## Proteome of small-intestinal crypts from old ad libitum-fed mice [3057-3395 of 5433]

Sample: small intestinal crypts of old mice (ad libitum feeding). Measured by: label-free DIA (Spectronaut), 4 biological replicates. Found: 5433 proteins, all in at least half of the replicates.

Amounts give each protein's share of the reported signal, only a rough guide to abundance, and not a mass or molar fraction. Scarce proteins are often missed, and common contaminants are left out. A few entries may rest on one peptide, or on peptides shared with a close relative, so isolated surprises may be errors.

Cul1 – Cullin-1 [31 ppm]
Brd4 – Bromodomain-containing protein 4 [31 ppm]
Bet1 – BET1 homolog [31 ppm]
Pym1 – Partner of Y14 and mago [31 ppm]
Msi2 – RNA-binding protein Musashi homolog 2 [31 ppm]
Lrrc7 – Leucine-rich repeat-containing protein 7 [31 ppm]
Rbm12 – RNA-binding protein 12 [31 ppm]
Mtfr1l – Mitochondrial fission regulator 1-like [31 ppm]
Scaf8 – SR-related and CTD-associated factor 8 [31 ppm]
Cracd – Capping protein-inhibiting regulator of actin dynamics [31 ppm]
Xylb – Xylulose kinase [31 ppm]
Bag5 – BAG family molecular chaperone regulator 5 [31 ppm]
Rabep2 – Rab GTPase-binding effector protein 2 [31 ppm]
Iba57 – Iron-sulfur cluster assembly factor IBA57, mitochondrial [31 ppm]
Prkca – Protein kinase C alpha type [31 ppm]
Tubg1 – Tubulin gamma-1 chain [31 ppm]
Epn1 – Epsin-1 [31 ppm]
Nup54 – Nuclear pore complex protein Nup54 [31 ppm]
Pom121 – Nuclear envelope pore membrane protein POM 121 [31 ppm]
Jagn1 – Protein jagunal homolog 1 [31 ppm]
Mcts1 – Malignant T-cell-amplified sequence 1 [31 ppm]
Vrk3 – Serine/threonine-protein kinase VRK3 [31 ppm]
Bckdk – Branched-chain alpha-ketoacid dehydrogenase kinase [31 ppm]
Mvd – Diphosphomevalonate decarboxylase [31 ppm]
Cnot1 – CCR4-NOT transcription complex subunit 1 [31 ppm]
Lrrfip1 – Leucine-rich repeat flightless-interacting protein 1 [31 ppm]
Ube2c – Ubiquitin-conjugating enzyme E2 C [31 ppm]
Ormdl3 – ORM1-like protein 3 [31 ppm]
Reep3 – Receptor expression-enhancing protein 3 [31 ppm]
Mrpl43 – Large ribosomal subunit protein mL43 [30 ppm]
Chmp5 – Charged multivesicular body protein 5 [30 ppm]
Nadsyn1 – Glutamine-dependent NAD(+) synthetase [30 ppm]
Ephb3 – Ephrin type-B receptor 3 [30 ppm]
Ndufaf3 – NADH dehydrogenase [ubiquinone] 1 alpha subcomplex assembly factor 3 [30 ppm]
Adpgk – ADP-dependent glucokinase [30 ppm]
Ccdc86 – Coiled-coil domain-containing protein 86 [30 ppm]
Sdhaf2 – Succinate dehydrogenase assembly factor 2, mitochondrial [30 ppm]
Luzp1 – Leucine zipper protein 1 [30 ppm]
Rnf185 – E3 ubiquitin-protein ligase RNF185 [30 ppm]
Csnk1g3 – Casein kinase I isoform gamma-3 [30 ppm]
Cd47 – Leukocyte surface antigen CD47 [30 ppm]
Pnliprp2 – Pancreatic lipase-related protein 2 [30 ppm]
Ap1s1 – AP-1 complex subunit sigma-1A [30 ppm]
Abcf3 – ATP-binding cassette sub-family F member 3 [30 ppm]
Gimap4 – GTPase IMAP family member 4 [30 ppm]
Tysnd1 – Peroxisomal leader peptide-processing protease [30 ppm]
Cdc40 – Pre-mRNA-processing factor 17 [30 ppm]
Ppp1r10 – Serine/threonine-protein phosphatase 1 regulatory subunit 10 [30 ppm]
Selenot – Thioredoxin reductase-like selenoprotein T [30 ppm]
Itpk1 – Inositol-tetrakisphosphate 1-kinase [30 ppm]
Wdr3 – WD repeat-containing protein 3 [30 ppm]
Tpk1 – Thiamine pyrophosphokinase 1 [30 ppm]
Sarg – Specifically androgen-regulated gene protein [30 ppm]
Gata6 – Transcription factor GATA-6 [30 ppm]
Ilkap – Integrin-linked kinase-associated serine/threonine phosphatase 2C [30 ppm]
Retreg3 – Reticulophagy regulator 3 [30 ppm]
Supt6h – Transcription elongation factor SPT6 [30 ppm]
Hpcal1 – Hippocalcin-like protein 1 [30 ppm]
Gramd2b – GRAM domain-containing protein 2B [30 ppm]
Rcl1 – RNA 3'-terminal phosphate cyclase-like protein [30 ppm]
Oas1a – 2'-5'-oligoadenylate synthase 1A [30 ppm]
Kiaa2013 – Uncharacterized protein KIAA2013 [30 ppm]
Osgep – tRNA N6-adenosine threonylcarbamoyltransferase [30 ppm]
Cog6 – Conserved oligomeric Golgi complex subunit 6 [30 ppm]
Pcbd2 – Pterin-4-alpha-carbinolamine dehydratase 2 [30 ppm]
Apoe – Apolipoprotein E [30 ppm]
Baiap2l2 – BAR/IMD domain-containing adapter protein 2-like 2 [30 ppm]
Gjb1 – Gap junction beta-1 protein [30 ppm]
Manba – Beta-mannosidase [30 ppm]
Slc13a2 – Solute carrier family 13 member 2 [30 ppm]
Nr3c1 – Glucocorticoid receptor [30 ppm]
Ppt1 – Palmitoyl-protein thioesterase 1 [30 ppm]
Ing4/Ing5 – Inhibitor of growth protein 4 [30 ppm]
Tsnax – Translin-associated protein X [30 ppm]
Ylpm1 – YLP motif-containing protein 1 [30 ppm]
Itgb6 – Integrin beta-6 [30 ppm]
Nsa2 – Ribosome biogenesis protein NSA2 homolog [30 ppm]
Ppm1b – Protein phosphatase 1B [30 ppm]
Clic6 – Chloride intracellular channel protein 6 [30 ppm]
Capns1 – Calpain small subunit 1 [30 ppm]
Scamp5 – Secretory carrier-associated membrane protein 5 [30 ppm]
Nelfb – Negative elongation factor B [29 ppm]
Nudt14 – Uridine diphosphate glucose pyrophosphatase NUDT14 [29 ppm]
Dock1 – Dedicator of cytokinesis protein 1 [29 ppm]
Swap70 – Switch-associated protein 70 [29 ppm]
Arfgef1 – Brefeldin A-inhibited guanine nucleotide-exchange protein 1 [29 ppm]
Gtf2b – Transcription initiation factor IIB [29 ppm]
Mecp2 – Methyl-CpG-binding protein 2 [29 ppm]
Nfib – Nuclear factor 1 B-type [29 ppm]
Coro1a – Coronin-1A [29 ppm]
Vps33a – Vacuolar protein sorting-associated protein 33A [29 ppm]
Ampd2 – AMP deaminase 2 [29 ppm]
Rpe – Ribulose-phosphate 3-epimerase [29 ppm]
Polr2i – DNA-directed RNA polymerase II subunit RPB9 [29 ppm]
Q9D937 – Uncharacterized protein C11orf98 homolog [29 ppm]
Cdc42bpb – Serine/threonine-protein kinase MRCK beta [29 ppm]
Hikeshi – Protein Hikeshi [29 ppm]
Gnl3 – Guanine nucleotide-binding protein-like 3 [29 ppm]
Tpm1 – Tropomyosin alpha-1 chain [29 ppm]
Ppt2 – Lysosomal thioesterase PPT2 [29 ppm]
Cops6 – COP9 signalosome complex subunit 6 [29 ppm]
Gsk3b – Glycogen synthase kinase-3 beta [29 ppm]
Pard6b – Partitioning defective 6 homolog beta [29 ppm]
Noc4l – Nucleolar complex protein 4 homolog [29 ppm]
Fnta – Protein farnesyltransferase/geranylgeranyltransferase type-1 subunit alpha [29 ppm]
Cert1 – Ceramide transfer protein [29 ppm]
Actr10 – Actin-related protein 10 [29 ppm]
Seh1l – Nucleoporin SEH1 [29 ppm]
Cd36 – Platelet glycoprotein 4 [29 ppm]
Exosc7 – Exosome complex exonuclease RRP42 [29 ppm]
Opa3 – Optic atrophy 3 protein homolog [29 ppm]
Ca2 – Carbonic anhydrase 2 [29 ppm]
Rbm42 – RNA-binding protein 42 [29 ppm]
Gdpd2 – Glycerophosphoinositol inositolphosphodiesterase GDPD2 [29 ppm]
Acnat1 – Acyl-coenzyme A amino acid N-acyltransferase 1 [29 ppm]
Wiz – Protein Wiz [29 ppm]
Zfpl1 – Zinc finger protein-like 1 [29 ppm]
Degs2 – Sphingolipid delta(4)-desaturase/C4-monooxygenase DES2 [29 ppm]
Shc1 – SHC-transforming protein 1 [29 ppm]
Scamp1 – Secretory carrier-associated membrane protein 1 [29 ppm]
Arl14 – ADP-ribosylation factor-like protein 14 [29 ppm]
Nudt2 – Bis(5'-nucleosyl)-tetraphosphatase [asymmetrical] [29 ppm]
Slc2a5 – Solute carrier family 2, facilitated glucose transporter member 5 [29 ppm]
Chst4 – Carbohydrate sulfotransferase 4 [29 ppm]
Cul5 – Cullin-5 [29 ppm]
Msi1 – RNA-binding protein Musashi homolog 1 [29 ppm]
Slc30a1 – Proton-coupled zinc antiporter SLC30A1 [29 ppm]
Atp8a1 – Phospholipid-transporting ATPase IA [29 ppm]
Slc9a8 – Sodium/hydrogen exchanger 8 [29 ppm]
Ptpn11 – Tyrosine-protein phosphatase non-receptor type 11 [29 ppm]
Ints1 – Integrator complex subunit 1 [29 ppm]
Tyms – Thymidylate synthase [29 ppm]
Gatb – Glutamyl-tRNA(Gln) amidotransferase subunit B, mitochondrial [29 ppm]
Degs1 – Sphingolipid delta(4)-desaturase DES1 [29 ppm]
Ap3d1 – AP-3 complex subunit delta-1 [29 ppm]
Sar1a – Small COPII coat GTPase SAR1A [29 ppm]
Pxn – Paxillin [29 ppm]
Mrpl30 – Large ribosomal subunit protein uL30m [29 ppm]
Lrrc19 – Leucine-rich repeat-containing protein 19 [29 ppm]
Gabarap – Gamma-aminobutyric acid receptor-associated protein [29 ppm]
Hsbp1 – Heat shock factor-binding protein 1 [28 ppm]
Pip5k1b – Phosphatidylinositol 4-phosphate 5-kinase type-1 beta [28 ppm]
Smpdl3b – Acid sphingomyelinase-like phosphodiesterase 3b [28 ppm]
Ei24 – Etoposide-induced protein 2.4 [28 ppm]
Rnf7 – RING-box protein 2 [28 ppm]
Zyx – Zyxin [28 ppm]
Lsm14b – Protein LSM14 homolog B [28 ppm]
Dync1li2 – Cytoplasmic dynein 1 light intermediate chain 2 [28 ppm]
Sdsl – Serine dehydratase-like [28 ppm]
Txlna – Alpha-taxilin [28 ppm]
Marchf5 – E3 ubiquitin-protein ligase MARCHF5 [28 ppm]
Endod1 – Endonuclease domain-containing 1 protein [28 ppm]
Pkp1 – Plakophilin-1 [28 ppm]
Man1a2 – Mannosyl-oligosaccharide 1,2-alpha-mannosidase IB [28 ppm]
Elapor1 – Endosome/lysosome-associated apoptosis and autophagy regulator 1 [28 ppm]
Mrpl33 – Large ribosomal subunit protein bL33m [28 ppm]
Rbm28 – RNA-binding protein 28 [28 ppm]
Diablo – Diablo IAP-binding mitochondrial protein [28 ppm]
App – Amyloid-beta precursor protein [28 ppm]
Nploc4 – Nuclear protein localization protein 4 homolog [28 ppm]
Slc25a35 – Solute carrier family 25 member 35 [28 ppm]
Pdk1 – [Pyruvate dehydrogenase (acetyl-transferring)] kinase isozyme 1, mitochondrial [28 ppm]
Keap1 – Kelch-like ECH-associated protein 1 [28 ppm]
Lims1 – LIM and senescent cell antigen-like-containing domain protein 1 [28 ppm]
Slc5a11 – Sodium/myo-inositol cotransporter 2 [28 ppm]
Fundc2 – FUN14 domain-containing protein 2 [28 ppm]
P01783 – Ig heavy chain V region MOPC 21 [28 ppm]
Tpp1 – Tripeptidyl-peptidase 1 [28 ppm]
Mrps16 – Small ribosomal subunit protein bS16m [28 ppm]
Spg7 – Mitochondrial inner membrane m-AAA protease component paraplegin [28 ppm]
Mta1 – Metastasis-associated protein MTA1 [28 ppm]
FRRS1 – Ferric-chelate reductase 1 [28 ppm]
Mmaa – Methylmalonic aciduria type A homolog, mitochondrial [28 ppm]
Ncaph – Condensin complex subunit 2 [28 ppm]
Zbtb8os – Protein archease [28 ppm]
Adissp – Adipose-secreted signaling protein [28 ppm]
mt-Nd3 – NADH-ubiquinone oxidoreductase chain 3 [28 ppm]
Acsl3 – Fatty acid CoA ligase Acsl3 [28 ppm]
Ctcf – Transcriptional repressor CTCF [28 ppm]
Cst3 – Cystatin-C [28 ppm]
Cpd – Carboxypeptidase D [28 ppm]
Umps – Uridine 5'-monophosphate synthase [28 ppm]
Erlec1 – Endoplasmic reticulum lectin 1 [28 ppm]
Ccdc43 – Coiled-coil domain-containing protein 43 [28 ppm]
Acot4 – Peroxisomal succinyl-coenzyme A thioesterase [28 ppm]
Faf1 – FAS-associated factor 1 [28 ppm]
Uqcc5 – Ubiquinol-cytochrome c reductase complex assembly factor 5 [28 ppm]
Ppwd1 – Peptidylprolyl isomerase domain and WD repeat-containing protein 1 [28 ppm]
Trip10 – Cdc42-interacting protein 4 [28 ppm]
Shpk – Sedoheptulokinase [28 ppm]
Gatc – Glutamyl-tRNA(Gln) amidotransferase subunit C, mitochondrial [28 ppm]
P01631 – Ig kappa chain V-II region 26-10 [28 ppm]
Cab39 – Calcium-binding protein 39 [28 ppm]
Plscr1 – Phospholipid scramblase 1 [27 ppm]
Ino80c – INO80 complex subunit C [27 ppm]
Fuca2 – Plasma alpha-L-fucosidase [27 ppm]
Slc7a5 – Large neutral amino acids transporter small subunit 1 [27 ppm]
Nat8 – N-acetyltransferase 8 [27 ppm]
Cirbp – Cold-inducible RNA-binding protein [27 ppm]
Igkv5-48 – Immunoglobulin kappa variable 5-48 [27 ppm]
Mcee – Methylmalonyl-CoA epimerase, mitochondrial [27 ppm]
Mrpl20 – Large ribosomal subunit protein bL20m [27 ppm]
Ttc27 – Tetratricopeptide repeat protein 27 [27 ppm]
Isca1 – Iron-sulfur cluster assembly 1 homolog, mitochondrial [27 ppm]
Tmem256 – Transmembrane protein 256 [27 ppm]
Rac2 – Ras-related C3 botulinum toxin substrate 2 [27 ppm]
Nipsnap2 – Protein NipSnap homolog 2 [27 ppm]
Ahctf1 – Protein ELYS [27 ppm]
Nfkb1 – Nuclear factor NF-kappa-B p105 subunit [27 ppm]
Commd10 – COMM domain-containing protein 10 [27 ppm]
Golim4 – Golgi integral membrane protein 4 [27 ppm]
Fam107b – Protein FAM107B [27 ppm]
Atpaf2 – ATP synthase mitochondrial F1 complex assembly factor 2 [27 ppm]
Nampt – Nicotinamide phosphoribosyltransferase [27 ppm]
Galnt2 – Polypeptide N-acetylgalactosaminyltransferase 2 [27 ppm]
Txndc15 – Thioredoxin domain-containing protein 15 [27 ppm]
Ccdc124 – Coiled-coil domain-containing protein 124 [27 ppm]
Cdkn1b – Cyclin-dependent kinase inhibitor 1B [27 ppm]
Rnaseh2c – Ribonuclease H2 subunit C [27 ppm]
Npepl1 – Probable aminopeptidase NPEPL1 [27 ppm]
Triobp – TRIO and F-actin-binding protein [27 ppm]
Gemin5 – Gem-associated protein 5 [27 ppm]
Pold1 – DNA polymerase delta catalytic subunit [27 ppm]
Pyurf – Protein preY, mitochondrial [27 ppm]
Zfr – Zinc finger RNA-binding protein [27 ppm]
S100a13 – Protein S100-A13 [27 ppm]
Atp6v1c1 – V-type proton ATPase subunit C 1 [27 ppm]
Eif4a2 – Eukaryotic initiation factor 4A-II [27 ppm]
Noc2l – Nucleolar complex protein 2 homolog [27 ppm]
Rbm27 – RNA-binding protein 27 [27 ppm]
Prune1 – Exopolyphosphatase PRUNE1 [27 ppm]
Olfm4 – Olfactomedin-4 [27 ppm]
Romo1 – Reactive oxygen species modulator 1 [26 ppm]
Vsig10 – V-set and immunoglobulin domain-containing protein 10 [26 ppm]
Higd1a – HIG1 domain family member 1A, mitochondrial [26 ppm]
Krtcap3 – Keratinocyte-associated protein 3 [26 ppm]
Uqcc2 – Ubiquinol-cytochrome c reductase complex assembly factor 2 [26 ppm]
Pcid2 – PCI domain-containing protein 2 [26 ppm]
Serpinb5 – Serpin B5 [26 ppm]
Pin1 – Peptidyl-prolyl cis-trans isomerase NIMA-interacting 1 [26 ppm]
Sdf2 – Stromal cell-derived factor 2 [26 ppm]
Vamp7 – Vesicle-associated membrane protein 7 [26 ppm]
Isy1 – Pre-mRNA-splicing factor ISY1 homolog [26 ppm]
Wapl – Wings apart-like protein homolog [26 ppm]
Slc6a6 – Sodium- and chloride-dependent taurine transporter [26 ppm]
Gdi1 – Rab GDP dissociation inhibitor alpha [26 ppm]
Slc39a4 – Zinc transporter ZIP4 [26 ppm]
Scly – Selenocysteine lyase [26 ppm]
Gna13 – Guanine nucleotide-binding protein subunit alpha-13 [26 ppm]
Stom – Stomatin [26 ppm]
Ier3ip1 – Immediate early response 3-interacting protein 1 [26 ppm]
Nfix – Nuclear factor 1 X-type [26 ppm]
Ppm1h – Protein phosphatase 1H [26 ppm]
Sft2d3 – Vesicle transport protein SFT2C [26 ppm]
Agpat5 – 1-acyl-sn-glycerol-3-phosphate acyltransferase epsilon [26 ppm]
Guf1 – Translation factor Guf1, mitochondrial [26 ppm]
Aqr – RNA helicase aquarius [26 ppm]
Lrrc1 – Leucine-rich repeat-containing protein 1 [26 ppm]
Tcn2 – Transcobalamin-2 [26 ppm]
Ptpn1 – Tyrosine-protein phosphatase non-receptor type 1 [26 ppm]
Lss – Lanosterol synthase [26 ppm]
Acyp1 – Acylphosphatase-1 [26 ppm]
Atp6v0a1 – V-type proton ATPase 116 kDa subunit a 1 [26 ppm]
Map2k1 – Dual specificity mitogen-activated protein kinase kinase 1 [26 ppm]
Rhpn2 – Rhophilin-2 [26 ppm]
Msh2 – DNA mismatch repair protein Msh2 [26 ppm]
Zdhhc20 – Palmitoyltransferase ZDHHC20 [26 ppm]
Slc11a2 – Natural resistance-associated macrophage protein 2 [26 ppm]
Cfl2 – Cofilin-2 [26 ppm]
Eral1 – GTPase Era, mitochondrial [26 ppm]
Cfap20 – Cilia- and flagella-associated protein 20 [26 ppm]
Rheb – GTP-binding protein Rheb [26 ppm]
Ms4a10 – Membrane-spanning 4-domains subfamily A member 10 [26 ppm]
Abcb10 – ATP-binding cassette sub-family B member 10, mitochondrial [26 ppm]
Pdcd2 – Programmed cell death protein 2 [26 ppm]
Pawr – PRKC apoptosis WT1 regulator protein [26 ppm]
Exoc4 – Exocyst complex component 4 [26 ppm]
Ddx41 – Probable ATP-dependent RNA helicase DDX41 [26 ppm]
Dynlt1 – Dynein light chain Tctex-type 1 [26 ppm]
Creg1 – Protein CREG1 [26 ppm]
Csnk1d – Casein kinase I isoform delta [26 ppm]
Ss18 – Protein SSXT [26 ppm]
Sdccag8 – Serologically defined colon cancer antigen 8 homolog [26 ppm]
Ly75 – Lymphocyte antigen 75 [26 ppm]
Vps45 – Vacuolar protein sorting-associated protein 45 [26 ppm]
Syf2 – Pre-mRNA-splicing factor SYF2 [26 ppm]
Tprkb – EKC/KEOPS complex subunit Tprkb [26 ppm]
Ints11 – Integrator complex subunit 11 [26 ppm]
Pum3 – Pumilio homolog 3 [26 ppm]
Rbx1 – E3 ubiquitin-protein ligase RBX1 [26 ppm]
Pter – N-acetyltaurine hydrolase [26 ppm]
Rpf2 – Ribosome production factor 2 homolog [26 ppm]
Ckap5 – Cytoskeleton-associated protein 5 [26 ppm]
Tom1 – Target of Myb1 membrane trafficking protein [26 ppm]
Pigo – GPI ethanolamine phosphate transferase 3, catalytic subunit [26 ppm]
Vps13a – Intermembrane lipid transfer protein VPS13A [26 ppm]
Ankrd17 – Ankyrin repeat domain-containing protein 17 [25 ppm]
Trmt61a – tRNA (adenine(58)-N(1))-methyltransferase catalytic subunit TRMT61A [25 ppm]
Ndrg2 – Protein NDRG2 [25 ppm]
Cds1 – Phosphatidate cytidylyltransferase 1 [25 ppm]
Dr1 – Protein Dr1 [25 ppm]
Ncbp2 – Nuclear cap-binding protein subunit 2 [25 ppm]
Ptpra – Receptor-type tyrosine-protein phosphatase alpha [25 ppm]
Rsl24d1 – Probable ribosome biogenesis protein RLP24 [25 ppm]
Tnks1bp1 – 182 kDa tankyrase-1-binding protein [25 ppm]
Mthfs – 5-formyltetrahydrofolate cyclo-ligase [25 ppm]
Ndufaf7 – Protein arginine methyltransferase NDUFAF7, mitochondrial [25 ppm]
Fermt2 – Fermitin family homolog 2 [25 ppm]
Fam98a – Protein FAM98A [25 ppm]
Myef2 – Myelin expression factor 2 [25 ppm]
Pex6 – Peroxisomal ATPase PEX6 [25 ppm]
Sorbs2 – Sorbin and SH3 domain-containing protein 2 [25 ppm]
Ddx18 – ATP-dependent RNA helicase DDX18 [25 ppm]
Agk – Acylglycerol kinase, mitochondrial [25 ppm]
Pbk – Lymphokine-activated killer T-cell-originated protein kinase [25 ppm]
Cnn1 – Calponin-1 [25 ppm]
Hsd17b7 – 3-keto-steroid reductase/17-beta-hydroxysteroid dehydrogenase 7 [25 ppm]
Chd2 – Chromodomain-helicase-DNA-binding protein 2 [25 ppm]
Lipt2 – Octanoyl-[acyl-carrier-protein]:protein N-octanoyltransferase LIPT2, mitochondrial [25 ppm]
Gsk3a – Glycogen synthase kinase-3 alpha [25 ppm]
Ube3a – Ubiquitin-protein ligase E3A [25 ppm]
Wdr48 – WD repeat-containing protein 48 [25 ppm]
Unc80 – Protein unc-80 homolog [25 ppm]
Ppp2r5c – Serine/threonine-protein phosphatase 2A 56 kDa regulatory subunit gamma isoform [25 ppm]
Slc26a2 – Sulfate transporter [25 ppm]
Q80WR5 – UPF0688 protein C1orf174 homolog [25 ppm]
Lemd2 – LEM domain-containing protein 2 [25 ppm]
Acy3 – N-acyl-aromatic-L-amino acid amidohydrolase (carboxylate-forming) [25 ppm]
Rnf2 – E3 ubiquitin-protein ligase RING2 [25 ppm]
Camsap3 – Calmodulin-regulated spectrin-associated protein 3 [25 ppm]
Vav2 – Guanine nucleotide exchange factor VAV2 [25 ppm]
Ube2j1 – Ubiquitin-conjugating enzyme E2 J1 [25 ppm]
Cryzl1 – Quinone oxidoreductase-like protein 1 [25 ppm]
Ncbp3 – Nuclear cap-binding protein subunit 3 [25 ppm]
Pigx – GPI alpha-1,4-mannosyltransferase I, stabilizing subunit [25 ppm]
Mphosph10 – U3 small nucleolar ribonucleoprotein protein MPP10 [25 ppm]
Lnpep – Leucyl-cystinyl aminopeptidase [25 ppm]
Nags – N-acetylglutamate synthase, mitochondrial [25 ppm]
Rps19bp1 – Active regulator of SIRT1 [25 ppm]